Neurospora crassa Succinate dehydrogenase [ubiquinone] iron-sulfur subunit, mitochondrial (tca-10)

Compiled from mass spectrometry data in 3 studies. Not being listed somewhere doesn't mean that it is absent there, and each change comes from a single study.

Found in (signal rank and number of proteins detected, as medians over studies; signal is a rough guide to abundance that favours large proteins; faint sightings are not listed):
• cultured cells; no. 260 of 3200 (2 studies, 200 to 330)
• mycelium; no. 460 of 3600 (1 study)
• conidia; no. 480 of 3600 (1 study)